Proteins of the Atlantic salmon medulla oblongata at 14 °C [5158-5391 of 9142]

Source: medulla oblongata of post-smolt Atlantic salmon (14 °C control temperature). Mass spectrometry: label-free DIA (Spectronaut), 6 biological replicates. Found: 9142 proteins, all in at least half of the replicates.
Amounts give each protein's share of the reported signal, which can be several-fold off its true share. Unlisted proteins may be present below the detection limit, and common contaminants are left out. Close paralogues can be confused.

• LOC106584025 (KN motif and ankyrin repeat domain-containing protein 4-like); 10 ppm
• LOC106592053 (Venom factor-like); 10 ppm
• RL35A (60S ribosomal protein L35a); 10 ppm
• spata5 (vesicle-fusing ATPase); 10 ppm
• appl1 (DCC-interacting protein 13-alpha isoform X1); 10 ppm
• CD68 (Macrosialin); 10 ppm
• LOC106590365 (Xaa-Pro aminopeptidase 1-like); 10 ppm
• LOC106597151 (Inositol-tetrakisphosphate 1-kinase-like); 10 ppm
• LOC106588514 (Helicase SKI2W-like); 10 ppm
• LOC106587676 (Talin-2-like); 10 ppm
• rs23 (40S ribosomal protein S23); 10 ppm
• LOC106581404 (PCTP-like protein); 10 ppm
• LOC106612815 (Ras-related protein Rab-23-like); 10 ppm
• LOC106574436 (Oxysterol-binding protein); 10 ppm
• LOC106567700 (Phosphatidylinositol 3-kinase regulatory subunit alpha); 10 ppm
• naa35 (N-alpha-acetyltransferase 35, NatC auxiliary subunit); 10 ppm
• LOC106599136 (Polypyrimidine tract-binding protein 2-like isoform X1); 10 ppm
• LOC106562387 (Ubiquitin carboxyl-terminal hydrolase CYLD); 10 ppm
• hecw2 (HECT-type E3 ubiquitin transferase); 10 ppm
• LOC106611309 (ribose-5-phosphate isomerase); 10 ppm
• qki (Protein quaking isoform X1); 10 ppm
• LOC106582109 (Protein dopey-2-like); 10 ppm
• LOC106580084 (Vacuolar protein sorting-associated protein 13A-like isoform X1); 10 ppm
• dcps (m7GpppX diphosphatase); 10 ppm
• pycrl (Pyrroline-5-carboxylate reductase); 10 ppm
• LOC106577550 (DNA-directed RNA polymerase subunit); 10 ppm
• LOC106561827 (Golgi phosphoprotein 3-like); 10 ppm
• GEMI2 (Gem-associated protein 2); 10 ppm
• LOC106584403 (Hepatoma-derived growth factor-related protein 2-like); 10 ppm
• LOC106570752 (ubiquitinyl hydrolase 1); 10 ppm
• LOC106591122 (Zinc finger and BTB domain-containing protein 14-like); 10 ppm
• LOC106587952 (Proteasome subunit beta); 10 ppm
• LOC106569218 (Cullin-1-like); 10 ppm
• CPSF3 (Cleavage and polyadenylation specificity factor subunit 3); 10 ppm
• LOC106567699 (NADPH--cytochrome P450 reductase); 10 ppm
• tarbp2 (RISC-loading complex subunit TARBP2); 10 ppm
• LOC106586720 (SPRY domain-containing protein 7); 10 ppm
• hpca (Neuron-specific calcium-binding protein hippocalcin); 10 ppm
• LOC106585115 (Nucleolysin TIA-1 isoform p40-like); 10 ppm
• LOC106601038 (C1q-related factor-like); 10 ppm
• roa1 (Heterogeneous nuclear ribonucleoprotein A1 isoform X1); 10 ppm
• LOC106608153 (Signal-induced proliferation-associated 1-like protein 1); 10 ppm, found in 5 of 6
• LOC106589505 (Uncharacterized protein LOC106589505 isoform X1); 10 ppm, found in 4 of 6
• LOC106604751 (Sodium/hydrogen exchanger); 10 ppm
• LOC106600852 (Collagen alpha-1(I) chain-like); 10 ppm
• dkga (2,5-diketo-D-gluconic acid reductase A isoform X1); 10 ppm
• LOC106583166 (Protein OSCP1-like isoform X1); 10 ppm
• LOC106594630 (WD repeat domain phosphoinositide-interacting protein 1-like); 10 ppm
• AGK (Acylglycerol kinase, mitochondrial); 10 ppm
• LOC106571178 (Apolipoprotein B-100-like); 10 ppm, found in 5 of 6
• LOC106562151 (Tight junction protein ZO-1-like isoform X1); 10 ppm
• adpgk (ADP-dependent glucokinase isoform X1); 10 ppm
• ids (Iduronate 2-sulfatase isoform X1); 10 ppm
• LOC106607890 (non-specific serine/threonine protein kinase); 10 ppm
• FBRL (rRNA 2'-O-methyltransferase fibrillarin-like); 10 ppm
• rbm8a (RNA-binding protein 8A); 10 ppm
• ILF2 (Interleukin enhancer-binding factor 2 homolog); 10 ppm
• LOC106595029 (NACHT, LRR and PYD domains-containing protein 1-like); 10 ppm
• LOC106588577 (Type-4 ice-structuring protein-like); 10 ppm
• LOC106602387 (Scrapie-responsive protein 1-like); 10 ppm
• LOC106589745 (Endoplasmic reticulum lectin); 10 ppm
• mrps26 (28S ribosomal protein S26, mitochondrial); 10 ppm
• LOC106590025 (Integrin beta); 10 ppm
• cbln2 (Cerebellin-2); 10 ppm
• LOC106572530 (Diacylglycerol kinase); 10 ppm
• herc2 (HECT-type E3 ubiquitin transferase); 10 ppm
• paox (Peroxisomal N(1)-acetyl-spermine/spermidine oxidase); 10 ppm
• pum1 (Pumilio homolog 1 isoform X1); 10 ppm
• pde12 (2',5'-phosphodiesterase 12); 10 ppm
• LOC106597167 (Transferrin receptor protein 1); 10 ppm
• slc27a2 (Very long-chain acyl-CoA synthetase); 10 ppm
• LOC106585104 (U4/U6.U5 small nuclear ribonucleoprotein 27 kDa protein); 10 ppm, found in 5 of 6
• LOC106609610 (Exocyst complex component Sec8); 10 ppm
• LOC106600564 (5'-AMP-activated protein kinase subunit beta-2-like); 10 ppm
• LOC106600692 (U1 small nuclear ribonucleoprotein 70 kDa); 10 ppm
• LOC106582209 (High-affinity choline transporter 1-like isoform X1); 10 ppm
• LOC106610685 (Peptidase M20 domain-containing protein 2); 10 ppm
• LOC106604187 (Glycine receptor subunit alphaZ1-like isoform X1); 10 ppm, found in 5 of 6
• LOC106603251 (Protocadherin alpha-C2-like); 10 ppm
• LOC106608959 (Tudor domain-containing protein 7B-like isoform X1); 10 ppm
• COMD5 (COMM domain-containing protein 5); 10 ppm
• cep170 (Centrosomal protein of 170 kDa isoform X1); 10 ppm
• LOC106593728 (Phosphoribosyl pyrophosphate synthase-associated protein 2); 10 ppm
• LOC106574100 (Tumor protein p63-regulated gene 1-like protein); 10 ppm
• LOC106578855 (Dual specificity mitogen-activated protein kinase kinase 4-like); 10 ppm
• LOC106610839 (Ryanodine receptor 3-like isoform X1); 10 ppm
• cssa12h10orf76 (UPF0668 protein C10orf76 homolog); 10 ppm
• LOC106581537 (1,4-alpha-glucan-branching enzyme-like); 10 ppm
• gpt2 (alanine transaminase); 10 ppm
• LOC106563834 (Protein furry homolog); 10 ppm
• LOC106564662 (BUB3-interacting and GLEBS motif-containing protein ZNF207-like isoform X1); 10 ppm, found in 4 of 6
• LOC106612652 (Bleomycin hydrolase); 10 ppm
• CYSP2 (Digestive cysteine proteinase 1); 10 ppm
• SAE2 (SUMO-activating enzyme subunit 2); 10 ppm
• LOC106574428 (Uncharacterized protein isoform X1); 10 ppm
• LOC106601014 (5'-nucleotidase); 10 ppm
• LOC106570703 (KH domain-containing, RNA-binding, signal transduction-associated protein 1-like isoform X1); 10 ppm
• LOC106576329 (Liprin-alpha-2-like isoform X1); 10 ppm
• btbd11 (Ankyrin repeat and BTB/POZ domain-containing protein BTBD11 isoform X1); 10 ppm
• fbx42 (F-box only protein 42 isoform X1); 10 ppm
• LOC106610693 (Unconventional myosin-VI); 10 ppm
• IVD (Isovaleryl-CoA dehydrogenase, mitochondrial); 10 ppm
• SAMC (S-adenosylmethionine mitochondrial carrier protein); 10 ppm
• uap1l1 (UDP-N-acetylhexosamine pyrophosphorylase-like protein 1 isoform X1); 10 ppm
• LOC106573836 (Kinesin-like protein); 10 ppm
• LOC106578486 (ATP-binding cassette sub-family D member 3-like); 10 ppm
• shpk (Sedoheptulokinase isoform X1); 10 ppm
• SRP19 (Signal recognition particle 19 kDa protein); 10 ppm
• LOC106593434 (Forkhead box protein K1-like); 10 ppm
• eif3m (Eukaryotic translation initiation factor 3 subunit M); 10 ppm
• LOC106580819 (Beta-secretase 1); 10 ppm
• LOC106607983 (polyribonucleotide nucleotidyltransferase); 10 ppm
• LOC106565968 (Phenylalanine--tRNA ligase, mitochondrial-like); 10 ppm, found in 5 of 6
• mthfs (5-formyltetrahydrofolate cyclo-ligase); 10 ppm
• acad8 (Isobutyryl-CoA dehydrogenase, mitochondrial); 10 ppm
• LOC106612984 (Sacsin-like isoform X1); 10 ppm
• LOC106613573 (Calcium/calmodulin-dependent protein kinase type IV-like); 10 ppm
• LOC106613631 (Ras-related protein Rab-3); 10 ppm
• COMDA (COMM domain-containing protein 10); 10 ppm
• LOC106568669 (ATP-binding cassette sub-family F member 2-like); 10 ppm
• LOC106571163 (Glutamate receptor); 10 ppm
• syt17 (Synaptotagmin-17); 10 ppm
• LOC106568821 (Receptor-type tyrosine-protein phosphatase N2-like isoform X1); 10 ppm
• VPS25 (Vacuolar protein-sorting-associated protein 25); 10 ppm
• LOC106570616 (Sorting nexin-13-like); 10 ppm
• LOC106608960 (Dynactin subunit 1); 9.9 ppm
• LOC106577570 (Regulator of G-protein signaling 12-like); 9.9 ppm, found in 4 of 6
• LOC106576082 (protein-tyrosine-phosphatase); 9.9 ppm
• LOC106575479 (Probable cationic amino acid transporter); 9.9 ppm
• LOC106566283 (Cellular nucleic acid-binding protein-like); 9.9 ppm
• LOC106592347 (Protein SOGA3-like); 9.9 ppm
• LSM6 (U6 snRNA-associated Sm-like protein LSm6); 9.9 ppm
• LOC106612286 (Matrin-3-like isoform X1); 9.9 ppm
• LOC106583720 (Podocalyxin-like protein 2 isoform X1); 9.9 ppm
• LOC106613113 (28S ribosomal protein S22, mitochondrial-like); 9.9 ppm
• LOC106573431 (WAS protein family homolog 1-like); 9.9 ppm
• ccm2 (Cerebral cavernous malformations 2 protein isoform X1); 9.9 ppm, found in 5 of 6
• coq4 (Ubiquinone biosynthesis protein COQ4 homolog, mitochondrial); 9.9 ppm
• LOC106572701 (adenylate cyclase); 9.9 ppm
• LOC106562521 (Serine/arginine repetitive matrix protein 2-like); 9.9 ppm
• LOC106562619 (Ras GTPase-activating-like protein IQGAP1); 9.9 ppm
• LOC106611338 (Serine/threonine protein phosphatase 2A regulatory subunit); 9.9 ppm
• ZN313 (E3 ubiquitin-protein ligase RNF114); 9.9 ppm
• LOC106592130 (N-acyl-phosphatidylethanolamine-hydrolyzing phospholipase D-like isoform X1); 9.9 ppm
• LOC106588196 (Anion exchange protein); 9.9 ppm
• aifm2 (Apoptosis-inducing factor 2); 9.9 ppm, found in 4 of 6
• LOC106609687 (protein-tyrosine-phosphatase); 9.9 ppm
• CC068 (COX assembly mitochondrial protein); 9.9 ppm
• LOC106582758 (RNA-binding protein 6-like isoform X1); 9.9 ppm
• LOC106588782 (Arsenite methyltransferase); 9.9 ppm
• commd9 (COMM domain-containing protein 9 isoform X1); 9.9 ppm
• LOC106572836 (SRSF protein kinase 1-like isoform X1); 9.9 ppm
• LOC106568517 (Potassium/sodium hyperpolarization-activated cyclic nucleotide-gated channel 1-like); 9.9 ppm
• LOC106568768 (Ras-related protein Rab-6B-like); 9.9 ppm
• LOC106600329 (DDB1- and CUL4-associated factor 8-like isoform X1); 9.9 ppm
• LOC106579628 (protein disulfide-isomerase); 9.9 ppm
• LOC106578169 (Fibrinogen alpha chain); 9.9 ppm
• LOC106600517 (Ran-binding protein 3-like isoform X1); 9.9 ppm, found in 5 of 6
• LOC106564895 (Diacylglycerol kinase); 9.9 ppm
• LOC106573420 (Tetraspanin); 9.9 ppm
• LOC106566522 (Potassium voltage-gated channel subfamily D member 3-like); 9.9 ppm
• LOC106560277 (Uncharacterized protein KIAA1211 homolog isoform X1); 9.9 ppm
• LOC106582260 (DnaJ homolog subfamily C member 10); 9.8 ppm
• LOC106578954 (Phosphatidylinositol 3,4,5-trisphosphate 3-phosphatase and dual-specificity protein phosphatase PTEN); 9.8 ppm
• LOC106613902 (Calreticulin); 9.8 ppm
• LOC106609146 (UPF0606 protein KIAA1549-like); 9.8 ppm
• LOC106560436 (Protein ERGIC-53-like); 9.8 ppm
• LOC106562785 (non-specific serine/threonine protein kinase); 9.8 ppm
• LOC106588450 (CCR4-NOT transcription complex subunit 3-like isoform X1); 9.8 ppm, found in 5 of 6
• RU2B (U2 small nuclear ribonucleoprotein B); 9.8 ppm
• rpa2 (Replication protein A 32 kDa subunit); 9.8 ppm
• LOC106568376 (Rab GTPase-activating protein 1-like isoform X1); 9.8 ppm
• LOC106569577 (Phosphatidylinositol-4,5-bisphosphate 4-phosphatase); 9.8 ppm
• LOC106562105 (Eukaryotic translation initiation factor 4 gamma 2-like); 9.8 ppm
• chmp6 (Charged multivesicular body protein 6); 9.8 ppm
• LOC106566313 (Plasma membrane calcium-transporting ATPase 2-like); 9.8 ppm
• FKB11 (peptidylprolyl isomerase); 9.8 ppm
• LOC106561201 (Metabotropic glutamate receptor 3); 9.8 ppm, found in 5 of 6
• LOC106591173 (Wiskott-Aldrich syndrome protein family member 3-like); 9.8 ppm
• LOC106605136 (Ras-related GTP-binding protein); 9.8 ppm
• AN32E (Acidic leucine-rich nuclear phosphoprotein 32 family member); 9.8 ppm
• nampt (Nicotinamide phosphoribosyltransferase); 9.8 ppm
• emg1 (Ribosomal RNA small subunit methyltransferase NEP1); 9.8 ppm
• LOC106587541 (Transmembrane protein 9B-like); 9.8 ppm
• LOC106580138 (Ras GTPase-activating protein 1-like isoform X1); 9.8 ppm
• LOC106572414 (FERM domain-containing protein 4B-like isoform X1); 9.8 ppm
• poglut1 (Protein O-glucosyltransferase 1); 9.8 ppm
• LOC106568727 (3-keto-steroid reductase-like isoform X1); 9.8 ppm
• LOC106572864 (Synaptophysin-like protein 2); 9.8 ppm
• LOC106563266 (BMP/retinoic acid-inducible neural-specific protein 1); 9.8 ppm
• LOC106566412 (Transmembrane emp24 domain-containing protein 4-like); 9.8 ppm
• pitpnm3 (Membrane-associated phosphatidylinositol transfer protein 3); 9.7 ppm
• LOC106565889 (Endothelin-converting enzyme 1-like isoform X1); 9.7 ppm, found in 5 of 6
• LOC106568371 (Contactin-associated protein-like 4); 9.7 ppm
• LOC106567442 (Clathrin interactor 1-like isoform X1); 9.7 ppm
• sltm (SAFB-like transcription modulator); 9.7 ppm
• klhdc4 (Kelch domain-containing protein 4); 9.7 ppm
• LOC106574268 (Neuroligin-4, X-linked-like isoform X1); 9.7 ppm
• LOC106601714 (Guanine nucleotide-binding protein subunit gamma); 9.7 ppm
• LOC106579180 (Leucine-rich repeat-containing protein 4B-like); 9.7 ppm
• LOC106575862 (Uncharacterized protein LOC106575862); 9.7 ppm
• LOC106568174 (Amino acid transporter); 9.7 ppm
• hcls1 (Hematopoietic cell-specific Lyn substrate 1 isoform X1); 9.7 ppm
• LOC106586448 (Microtubule-associated protein); 9.7 ppm
• LOC106608435 (Uncharacterized protein LOC106608435); 9.7 ppm
• LOC106568925 (Protein phosphatase 1L); 9.7 ppm
• LOC106604139 (Matrin-3-like); 9.7 ppm
• LOC106583629 (Plexin-B1-like isoform X1); 9.7 ppm
• klhl29 (Kelch-like protein 29 isoform X1); 9.7 ppm
• LOC106568395 (Sorting nexin); 9.7 ppm
• LOC106599054 (Coatomer subunit beta'); 9.7 ppm
• LOC106594631 (Exportin-T); 9.7 ppm
• LOC106604910 (Stress-activated protein kinase JNK); 9.7 ppm
• DCNL1 (DCN1-like protein); 9.7 ppm
• LOC106581831 (non-specific serine/threonine protein kinase); 9.7 ppm
• epn4 (Clathrin interactor 1 isoform X1); 9.7 ppm
• bgn (Biglycan); 9.7 ppm
• LOC106587622 (F-box only protein 22-like); 9.7 ppm
• LOC106595381 (Lysosomal alpha-glucosidase-like isoform X1); 9.7 ppm
• LOC106570398 (Protein SCAI-like isoform X1); 9.7 ppm
• LOC106609461 (Nuclear receptor-interacting protein 2-like); 9.7 ppm
• LOC106608366 (Neuroblastoma-amplified sequence-like); 9.7 ppm
• K1143 (K1143 protein); 9.7 ppm
• LOC106588119 (Transmembrane emp24 domain-containing protein 3-like); 9.7 ppm
• LOC106561371 (Bcl-2-like protein 13); 9.7 ppm
• LOC106609785 (Nuclear-interacting partner of ALK-like); 9.7 ppm, found in 5 of 6
• ccdc47 (PAT complex subunit CCDC47); 9.7 ppm
• tgfbrap1 (Transforming growth factor-beta receptor-associated protein 1 isoform X1); 9.7 ppm
• LOC106579303 (Syntaxin-4-like); 9.7 ppm
• LOC106574324 (ATP-binding cassette sub-family B member 6); 9.6 ppm
• atpaf1 (ATP synthase mitochondrial F1 complex assembly factor 1); 9.6 ppm
• LOC106581882 (U8 snoRNA-decapping enzyme-like isoform X1); 9.6 ppm
• casc4 (Protein CASC4 isoform X1); 9.6 ppm
• LOC106567773 (Zinc finger MYM-type protein 3-like); 9.6 ppm